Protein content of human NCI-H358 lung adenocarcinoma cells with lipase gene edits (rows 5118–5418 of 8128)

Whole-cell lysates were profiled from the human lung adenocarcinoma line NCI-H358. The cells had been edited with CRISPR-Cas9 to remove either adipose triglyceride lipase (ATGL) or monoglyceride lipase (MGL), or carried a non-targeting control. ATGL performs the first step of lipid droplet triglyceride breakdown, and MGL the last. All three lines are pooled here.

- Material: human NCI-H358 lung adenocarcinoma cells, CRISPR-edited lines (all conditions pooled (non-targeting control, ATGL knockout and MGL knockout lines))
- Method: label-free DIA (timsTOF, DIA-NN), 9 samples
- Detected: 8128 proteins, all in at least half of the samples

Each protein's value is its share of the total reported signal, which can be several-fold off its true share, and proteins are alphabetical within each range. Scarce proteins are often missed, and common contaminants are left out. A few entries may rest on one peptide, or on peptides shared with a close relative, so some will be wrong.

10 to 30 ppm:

| gene | accession | protein name |
| --- | --- | --- |
| ABCG2 | Q9UNQ0 | Broad substrate specificity ATP-binding cassette transporter ABCG2 |
| ADH1C | P00326 | Alcohol dehydrogenase 1C |
| AFTPH | Q6ULP2 | Aftiphilin |
| AIF1L | Q9BQI0 | Allograft inflammatory factor 1-like |
| AKAP8L | Q9ULX6 | A-kinase anchor protein 8-like |
| ALKBH2 | Q6NS38 | DNA oxidative demethylase ALKBH2 |
| ALKBH8 | Q96BT7 | tRNA (carboxymethyluridine(34)-5-O)-methyltransferase ALKBH8 |
| ANAPC7 | Q9UJX3 | Anaphase-promoting complex subunit 7 |
| ANKRD50 | Q9ULJ7 | Ankyrin repeat domain-containing protein 50 |
| ARB2A | Q8WUF8 | Cotranscriptional regulator ARB2A |
| ARHGAP12 | Q8IWW6 | Rho GTPase-activating protein 12 |
| ASB1 | Q9Y576 | Ankyrin repeat and SOCS box protein 1 |
| ATE1 | O95260 | Arginyl-tRNA--protein transferase 1 |
| ATG16L1 | Q676U5 | Autophagy-related protein 16-1 |
| ATG2A | Q2TAZ0 | Autophagy-related protein 2 homolog A |
| ATG4A | Q8WYN0 | Cysteine protease ATG4A |
| BAG4 | O95429 | BAG family molecular chaperone regulator 4 |
| BIRC2 | Q13490 | Baculoviral IAP repeat-containing protein 2 |
| BLOC1S3 | Q6QNY0 | Biogenesis of lysosome-related organelles complex 1 subunit 3 |
| BNIP2 | Q12982 | BCL2/adenovirus E1B 19 kDa protein-interacting protein 2 |
| BRPF3 | Q9ULD4 | Bromodomain and PHD finger-containing protein 3 |
| BUD23 | O43709 | 18S rRNA (guanine-N(7))-methyltransferase |
| C2orf69 | Q8N8R5 | Mitochondrial protein C2orf69 |
| CAMSAP2 | Q08AD1 | Calmodulin-regulated spectrin-associated protein 2 |
| CAPN15 | O75808 | Calpain-15 |
| CBX2 | Q14781 | Chromobox protein homolog 2 |
| CCND1 | P24385 | G1/S-specific cyclin-D1 |
| CCP110 | O43303 | Centriolar coiled-coil protein of 110 kDa |
| CD58 | P19256 | Lymphocyte function-associated antigen 3 |
| CDC16 | Q13042 | Cell division cycle protein 16 homolog |
| CDC42EP3 | Q9UKI2 | Cdc42 effector protein 3 |
| CDC42EP4 | Q9H3Q1 | Cdc42 effector protein 4 |
| CDC7 | O00311 | Cell division cycle 7-related protein kinase |
| CENPH | Q9H3R5 | Centromere protein H |
| CENPU | Q71F23 | Centromere protein U |
| CEP170B | Q9Y4F5 | Centrosomal protein of 170 kDa protein B |
| CEP43 | O95684 | Centrosomal protein 43 |
| CHCHD5 | Q9BSY4 | Coiled-coil-helix-coiled-coil-helix domain-containing protein 5 |
| CHD7 | Q9P2D1 | Chromodomain-helicase-DNA-binding protein 7 |
| CIAO2B | Q9Y3D0 | Cytosolic iron-sulfur assembly component 2B |
| CIAO3 | Q9H6Q4 | Cytosolic iron-sulfur assembly component 3 |
| CIC | Q96RK0 | Protein capicua homolog |
| CIZ1 | Q9ULV3 | Cip1-interacting zinc finger protein |
| CKM | P06732 | Creatine kinase M-type |
| COQ6 | Q9Y2Z9 | Ubiquinone biosynthesis monooxygenase COQ6, mitochondrial |
| COQ8A | Q8NI60 | Atypical kinase COQ8A, mitochondrial |
| CPNE8 | Q86YQ8 | Copine-8 |
| CTU1 | Q7Z7A3 | Cytoplasmic tRNA 2-thiolation protein 1 |
| CYP1B1 | Q16678 | Cytochrome P450 1B1 |
| CYTH2 | Q99418 | Cytohesin-2 |
| DENND10P1/DENND10 | Q6NSW5 | Putative DENN domain-containing protein 10 B |
| DERL2 | Q9GZP9 | Derlin-2 |
| DNLZ | Q5SXM8 | DNL-type zinc finger protein |
| DNM1 | Q05193 | Dynamin-1 |
| DOCK10 | Q96BY6 | Dedicator of cytokinesis protein 10 |
| DPM3 | Q9P2X0 | Dolichol-phosphate mannosyltransferase subunit 3 |
| DTWD2 | Q8NBA8 | tRNA-uridine aminocarboxypropyltransferase 2 |
| DUS1L | Q6P1R4 | tRNA-dihydrouridine(16/17) synthase [NAD(P)(+)]-like |
| DUS2 | Q9NX74 | tRNA-dihydrouridine(20) synthase [NAD(P)+]-like |
| DYNC2I2 | Q96EX3 | Cytoplasmic dynein 2 intermediate chain 2 |
| EFL1 | Q7Z2Z2 | Elongation factor-like GTPase 1 |
| EHD3 | Q9NZN3 | EH domain-containing protein 3 |
| EIF4ENIF1 | Q9NRA8 | Eukaryotic translation initiation factor 4E transporter |
| ELF3 | P78545 | ETS-related transcription factor Elf-3 |
| ELMO2 | Q96JJ3 | Engulfment and cell motility protein 2 |
| EOGT | Q5NDL2 | EGF domain-specific O-linked N-acetylglucosamine transferase |
| EPB41L4B | Q9H329 | Band 4.1-like protein 4B |
| EPHX4 | Q8IUS5 | Epoxide hydrolase 4 |
| FAM110A | Q9BQ89 | Protein FAM110A |
| FAM118B | Q9BPY3 | Protein FAM118B |
| FAM120C | Q9NX05 | Constitutive coactivator of PPAR-gamma-like protein 2 |
| FARP2 | O94887 | FERM, ARHGEF and pleckstrin domain-containing protein 2 |
| FBXL6 | Q8N531 | F-box/LRR-repeat protein 6 |
| FBXO3 | Q9UK99 | F-box only protein 3 |
| FBXO30 | Q8TB52 | F-box only protein 30 |
| FBXW11 | Q9UKB1 | F-box/WD repeat-containing protein 11 |
| FCHO2 | Q0JRZ9 | F-BAR domain only protein 2 |
| FDX1 | P10109 | Adrenodoxin, mitochondrial |
| FEM1B | Q9UK73 | Protein fem-1 homolog B |
| FHL1 | Q13642 | Four and a half LIM domains protein 1 |
| FN3K | Q9H479 | Fructosamine-3-kinase |
| FUNDC2 | Q9BWH2 | FUN14 domain-containing protein 2 |
| FXN | Q16595 | Frataxin, mitochondrial |
| GCFC2 | P16383 | Intron Large complex component GCFC2 |
| GEMIN8 | Q9NWZ8 | Gem-associated protein 8 |
| GMEB2 | Q9UKD1 | Glucocorticoid modulatory element-binding protein 2 |
| GNPTG | Q9UJJ9 | N-acetylglucosamine-1-phosphotransferase subunit gamma |
| GOLIM4 | O00461 | Golgi integral membrane protein 4 |
| GPR107 | Q5VW38 | Protein GPR107 |
| GPR39 | O43194 | G-protein coupled receptor 39 |
| GRB10 | Q13322 | Growth factor receptor-bound protein 10 |
| GSK3A | P49840 | Glycogen synthase kinase-3 alpha |
| GSTM3 | P21266 | Glutathione S-transferase Mu 3 |
| GTPBP8 | Q8N3Z3 | GTP-binding protein 8 |
| GULP1 | Q9UBP9 | PTB domain-containing engulfment adapter protein 1 |
| HACL1 | Q9UJ83 | 2-hydroxyacyl-CoA lyase 1 |
| HAUS6 | Q7Z4H7 | HAUS augmin-like complex subunit 6 |
| HECTD3 | Q5T447 | E3 ubiquitin-protein ligase HECTD3 |
| HEMK2 | Q9Y5N5 | Methyltransferase HEMK2 |
| HIRA | P54198 | Protein HIRA |
| HPS3 | Q969F9 | BLOC-2 complex member HPS3 |
| HPS6 | Q86YV9 | BLOC-2 complex member HPS6 |
| HSCB | Q8IWL3 | Iron-sulfur cluster co-chaperone protein HscB |
| HYCC1 | Q9BYI3 | Hyccin |
| IGFBP6 | P24592 | Insulin-like growth factor-binding protein 6 |
| IKBIP | Q70UQ0 | Inhibitor of nuclear factor kappa-B kinase-interacting protein |
| INPP5B | P32019 | Type II inositol 1,4,5-trisphosphate 5-phosphatase |
| IQCJ-SCHIP1/SCHIP1 | B3KU38 | IQCJ-SCHIP1 readthrough transcript protein |
| IRF6 | O14896 | Interferon regulatory factor 6 |
| IRF9 | Q00978 | Interferon regulatory factor 9 |
| ISCA1 | Q9BUE6 | Iron-sulfur cluster assembly 1 homolog, mitochondrial |
| ISG20 | Q96AZ6 | Interferon-stimulated gene 20 kDa protein |
| ITPR3 | Q14573 | Inositol 1,4,5-trisphosphate-gated calcium channel ITPR3 |
| ITSN2 | Q9NZM3 | Intersectin-2 |
| KCMF1 | Q9P0J7 | E3 ubiquitin-protein ligase KCMF1 |
| KIAA0319L | Q8IZA0 | Dyslexia-associated protein KIAA0319-like protein |
| KIAA1217 | Q5T5P2 | Sickle tail protein homolog |
| KIF14 | Q15058 | Kinesin-like protein KIF14 |
| KIF18B | Q86Y91 | Kinesin-like protein KIF18B |
| KLF10 | Q13118 | Krueppel-like factor 10 |
| KLF5 | Q13887 | Krueppel-like factor 5 |
| LANCL2 | Q9NS86 | LanC-like protein 2 |
| LENG1 | Q96BZ8 | Leukocyte receptor cluster member 1 |
| LIN9 | Q5TKA1 | Protein lin-9 homolog |
| LRR1 | Q96L50 | Leucine-rich repeat protein 1 |
| LRRC20 | Q8TCA0 | Leucine-rich repeat-containing protein 20 |
| LRRC42 | Q9Y546 | Leucine-rich repeat-containing protein 42 |
| LYSMD1 | Q96S90 | LysM and putative peptidoglycan-binding domain-containing protein 1 |
| MACC1 | Q6ZN28 | Metastasis-associated in colon cancer protein 1 |
| MACO1 | Q8N5G2 | Macoilin |
| MAN1A2 | O60476 | Mannosyl-oligosaccharide 1,2-alpha-mannosidase IB |
| MAP2K7 | O14733 | Dual specificity mitogen-activated protein kinase kinase 7 |
| MED10 | Q9BTT4 | Mediator of RNA polymerase II transcription subunit 10 |
| MED12 | Q93074 | Mediator of RNA polymerase II transcription subunit 12 |
| MED21 | Q13503 | Mediator of RNA polymerase II transcription subunit 21 |
| MED6 | O75586 | Mediator of RNA polymerase II transcription subunit 6 |
| METTL5 | Q9NRN9 | rRNA N(6)-adenosine-methyltransferase METTL5 |
| MFAP3 | P55082 | Microfibril-associated glycoprotein 3 |
| MFN1 | Q8IWA4 | Mitofusin-1 |
| MGRN1 | O60291 | E3 ubiquitin-protein ligase MGRN1 |
| MIOS | Q9NXC5 | GATOR2 complex protein MIOS |
| MKNK1 | Q9BUB5 | MAP kinase-interacting serine/threonine-protein kinase 1 |
| MPC2 | O95563 | Mitochondrial pyruvate carrier 2 |
| MRPS10 | P82664 | Small ribosomal subunit protein uS10m |
| MRPS21 | P82921 | Small ribosomal subunit protein bS21m |
| MSL1 | Q68DK7 | Male-specific lethal 1 homolog |
| MTERF4 | Q7Z6M4 | Transcription termination factor 4, mitochondrial |
| MTF2 | Q9Y483 | Metal-response element-binding transcription factor 2 |
| MTNAP1 | Q9BSJ5 | Mitochondrial nucleoid-associated protein 1 |
| MYLK | Q15746 | Myosin light chain kinase, smooth muscle |
| NAGLU | P54802 | Alpha-N-acetylglucosaminidase |
| NBEAL2 | Q6ZNJ1 | Neurobeachin-like protein 2 |
| NCOA6 | Q14686 | Nuclear receptor coactivator 6 |
| NDUFA7 | O95182 | NADH dehydrogenase [ubiquinone] 1 alpha subcomplex subunit 7 |
| NDUFAF7 | Q7L592 | Protein arginine methyltransferase NDUFAF7, mitochondrial |
| NFKBIA | P25963 | NF-kappa-B inhibitor alpha |
| NFRKB | Q6P4R8 | Nuclear factor related to kappa-B-binding protein |
| NHEJ1 | Q9H9Q4 | Non-homologous end-joining factor 1 |
| NME6 | O75414 | Nucleoside diphosphate kinase 6 |
| NOA1 | Q8NC60 | Nitric oxide-associated protein 1 |
| NOTCH3 | Q9UM47 | Neurogenic locus notch homolog protein 3 |
| NPC1 | O15118 | NPC intracellular cholesterol transporter 1 |
| NPEPL1 | Q8NDH3 | Probable aminopeptidase NPEPL1 |
| NT5DC3 | Q86UY8 | 5'-nucleotidase domain-containing protein 3 |
| NUDT6 | P53370 | Nucleoside diphosphate-linked moiety X motif 6 |
| PAPOLG | Q9BWT3 | Poly(A) polymerase gamma |
| PARP12 | Q9H0J9 | Protein mono-ADP-ribosyltransferase PARP12 |
| PATJ | Q8NI35 | InaD-like protein |
| PCDH7 | O60245 | Protocadherin-7 |
| PCDHGA1 | Q9Y5H4 | Protocadherin gamma-A1 |
| PCED1B | Q96HM7 | PC-esterase domain-containing protein 1B |
| PDIA2 | Q13087 | Protein disulfide-isomerase A2 |
| PDLIM4 | P50479 | PDZ and LIM domain protein 4 |
| PECR | Q9BY49 | Peroxisomal trans-2-enoyl-CoA reductase |
| PEX1 | O43933 | Peroxisomal ATPase PEX1 |
| PEX13 | Q92968 | Peroxisomal membrane protein PEX13 |
| PGK2 | P07205 | Phosphoglycerate kinase 2 |
| PHF6 | Q8IWS0 | PHD finger protein 6 |
| PHKA2 | P46019 | Phosphorylase b kinase regulatory subunit alpha, liver isoform |
| PIGBOS1 | A0A0B4J2F0 | Protein PIGBOS1 |
| PIK3R1 | P27986 | Phosphatidylinositol 3-kinase regulatory subunit alpha |
| PIP5K1A | Q99755 | Phosphatidylinositol 4-phosphate 5-kinase type-1 alpha |
| PLCB1 | Q9NQ66 | 1-phosphatidylinositol 4,5-bisphosphate phosphodiesterase beta-1 |
| POLB | P06746 | DNA polymerase beta |
| POLG2 | Q9UHN1 | DNA polymerase subunit gamma-2 |
| POLH | Q9Y253 | DNA polymerase eta |
| POLR3B | Q9NW08 | DNA-directed RNA polymerase III subunit RPC2 |
| PRMT7 | Q9NVM4 | Protein arginine N-methyltransferase 7 |
| PSEN1 | P49768 | Presenilin-1 |
| PTAR1 | Q7Z6K3 | Protein prenyltransferase alpha subunit repeat-containing protein 1 |
| PUSL1 | Q8N0Z8 | tRNA pseudouridine synthase-like 1 |
| RAB3C | Q96E17 | Ras-related protein Rab-3C |
| RABEP2 | Q9H5N1 | Rab GTPase-binding effector protein 2 |
| RABGEF1 | Q9UJ41 | Rab5 GDP/GTP exchange factor |
| RARA | P10276 | Retinoic acid receptor alpha |
| RARS2 | Q5T160 | Probable arginine--tRNA ligase, mitochondrial |
| RBMS2 | Q15434 | RNA-binding motif, single-stranded-interacting protein 2 |
| RELCH | Q9P260 | RAB11-binding protein RELCH |
| RFFL | Q8WZ73 | E3 ubiquitin-protein ligase rififylin |
| RIN2 | Q8WYP3 | Ras and Rab interactor 2 |
| RINT1 | Q6NUQ1 | RAD50-interacting protein 1 |
| RIPOR1 | Q6ZS17 | Rho family-interacting cell polarization regulator 1 |
| RNF223 | E7ERA6 | RING finger protein 223 |
| RNGTT | O60942 | mRNA-capping enzyme |
| RPP40 | O75818 | Ribonuclease P protein subunit p40 |
| RRM2B | Q7LG56 | Ribonucleoside-diphosphate reductase subunit M2 B |
| RRP7A | Q9Y3A4 | Ribosomal RNA-processing protein 7 homolog A |
| SAP30 | O75446 | Histone deacetylase complex subunit SAP30 |
| SCARB1 | Q8WTV0 | Scavenger receptor class B member 1 |
| SCO2 | O43819 | Protein SCO2 homolog, mitochondrial |
| SCPEP1 | Q9HB40 | Retinoid-inducible serine carboxypeptidase |
| SDR39U1 | Q9NRG7 | Epimerase family protein SDR39U1 |
| SEC22A | Q96IW7 | Vesicle-trafficking protein SEC22a |
| SEPHS2 | Q99611 | Selenide, water dikinase 2 |
| SERPINF1 | P36955 | Pigment epithelium-derived factor |
| SFXN2 | Q96NB2 | Sideroflexin-2 |
| SH3D19 | Q5HYK7 | SH3 domain-containing protein 19 |
| SKA3 | Q8IX90 | Spindle and kinetochore-associated protein 3 |
| SLC25A32 | Q9H2D1 | Solute carrier family 25 member 32 |
| SLC27A3 | Q5K4L6 | Long-chain fatty acid transport protein 3 |
| SLC5A6 | Q9Y289 | Sodium-dependent multivitamin transporter |
| SLC7A6OS | Q96CW6 | Probable RNA polymerase II nuclear localization protein SLC7A6OS |
| SMC5 | Q8IY18 | Structural maintenance of chromosomes protein 5 |
| SMC6 | Q96SB8 | Structural maintenance of chromosomes protein 6 |
| SMG7 | Q92540 | Nonsense-mediated mRNA decay factor SMG7 |
| SNX8 | Q9Y5X2 | Sorting nexin-8 |
| SP110 | Q9HB58 | Sp110 nuclear body protein |
| SPAST | Q9UBP0 | Spastin |
| SPEN | Q96T58 | Msx2-interacting protein |
| STAP2 | Q9UGK3 | Signal-transducing adaptor protein 2 |
| STK25 | O00506 | Serine/threonine-protein kinase 25 |
| STS | P08842 | Steryl-sulfatase |
| STX10 | O60499 | Syntaxin-10 |
| SUPT7L | O94864 | STAGA complex 65 subunit gamma |
| SYNJ2 | O15056 | Synaptojanin-2 |
| SYVN1 | Q86TM6 | E3 ubiquitin-protein ligase synoviolin |
| TAF1C | Q15572 | TATA box-binding protein-associated factor RNA polymerase I subunit C |
| TAF6 | P49848 | Transcription initiation factor TFIID subunit 6 |
| TAF6L | Q9Y6J9 | TAF6-like RNA polymerase II p300/CBP-associated factor-associated factor 65 kDa subunit 6L |
| TANGO6 | Q9C0B7 | Transport and Golgi organization protein 6 homolog |
| TANK | Q92844 | TRAF family member-associated NF-kappa-B activator |
| TBC1D23 | Q9NUY8 | TBC1 domain family member 23 |
| TCAF2 | A6NFQ2 | TRPM8 channel-associated factor 2 |
| TDRD3 | Q9H7E2 | Tudor domain-containing protein 3 |
| TFAP2C | Q92754 | Transcription factor AP-2 gamma |
| TFDP1 | Q14186 | Transcription factor Dp-1 |
| THAP12 | O43422 | 52 kDa repressor of the inhibitor of the protein kinase |
| TJAP1 | Q5JTD0 | Tight junction-associated protein 1 |
| TLN2 | Q9Y4G6 | Talin-2 |
| TMEM126B | Q8IUX1 | Complex I assembly factor TMEM126B, mitochondrial |
| TMEM14C | Q9P0S9 | Transmembrane protein 14C |
| TMEM179B | Q7Z7N9 | Transmembrane protein 179B |
| TMEM258 | P61165 | Dolichyl-diphosphooligosaccharide--protein glycosyltransferase subunit TMEM258 |
| TMF1 | P82094 | TATA element modulatory factor |
| TMX2 | Q9Y320 | Thioredoxin-related transmembrane protein 2 |
| TNFRSF12A | Q9NP84 | Tumor necrosis factor receptor superfamily member 12A |
| TNRC6A | Q8NDV7 | Trinucleotide repeat-containing gene 6A protein |
| TOM1L2 | Q6ZVM7 | TOM1-like protein 2 |
| TOR1B | O14657 | Torsin-1B |
| TOR3A | Q9H497 | Torsin-3A |
| TRAPPC13 | A5PLN9 | Trafficking protein particle complex subunit 13 |
| TRIO | O75962 | Triple functional domain protein |
| TSEN54 | Q7Z6J9 | tRNA-splicing endonuclease subunit Sen54 |
| TSKU | Q8WUA8 | Tsukushi |
| TSPYL1 | Q9H0U9 | Testis-specific Y-encoded-like protein 1 |
| TST | Q16762 | Thiosulfate sulfurtransferase |
| TTPAL | Q9BTX7 | Alpha-tocopherol transfer protein-like |
| TUSC3 | Q13454 | Dolichyl-diphosphooligosaccharide--protein glycosyltransferase subunit TUSC3 |
| TUT7 | Q5VYS8 | Terminal uridylyltransferase 7 |
| UBAC1 | Q9BSL1 | Ubiquitin-associated domain-containing protein 1 |
| UBL7 | Q96S82 | Ubiquitin-like protein 7 |
| UEVLD | Q8IX04 | Ubiquitin-conjugating enzyme E2 variant 3 |
| UHRF2 | Q96PU4 | E3 ubiquitin-protein ligase UHRF2 |
| URI1 | O94763 | Unconventional prefoldin RPB5 interactor 1 |
| USF2 | Q15853 | Upstream stimulatory factor 2 |
| USP25 | Q9UHP3 | Ubiquitin carboxyl-terminal hydrolase 25 |
| USP32 | Q8NFA0 | Ubiquitin carboxyl-terminal hydrolase 32 |
| USP36 | Q9P275 | Ubiquitin carboxyl-terminal hydrolase 36 |
| USP4 | Q13107 | Ubiquitin carboxyl-terminal hydrolase 4 |
| VHL | P40337 | von Hippel-Lindau disease tumor suppressor |
| VMA22 | Q96NT0 | Vacuolar ATPase assembly protein VMA22 |
| VPS37C | A5D8V6 | Vacuolar protein sorting-associated protein 37C |
| VPS39 | Q96JC1 | Vam6/Vps39-like protein |
| VSTM2L | Q96N03 | V-set and transmembrane domain-containing protein 2-like protein |
| WASH6P | Q9NQA3 | WAS protein family homolog 6 |
| WBP4 | O75554 | WW domain-binding protein 4 |
| WDR73 | Q6P4I2 | Integrator complex assembly factor WDR73 |
| WIPI2 | Q9Y4P8 | WD repeat domain phosphoinositide-interacting protein 2 |
| ZBTB33 | Q86T24 | Transcriptional regulator Kaiso |
| ZC3H13 | Q5T200 | Zinc finger CCCH domain-containing protein 13 |
| ZCCHC9 | Q8N567 | Zinc finger CCHC domain-containing protein 9 |
| ZFAND2B | Q8WV99 | AN1-type zinc finger protein 2B |
| ZFYVE16 | Q7Z3T8 | Zinc finger FYVE domain-containing protein 16 |
| ZFYVE21 | Q9BQ24 | Zinc finger FYVE domain-containing protein 21 |
| ZNF280C | Q8ND82 | Zinc finger protein 280C |
| ZNF346 | Q9UL40 | Zinc finger protein 346 |
| ZNF362 | Q5T0B9 | Zinc finger protein 362 |
| ZNF428 | Q96B54 | Zinc finger protein 428 |
| ZNF511 | Q8NB15 | Zinc finger protein 511 |
| ZNF512B | Q96KM6 | Zinc finger protein 512B |
| ZNHIT3 | Q15649 | Zinc finger HIT domain-containing protein 3 |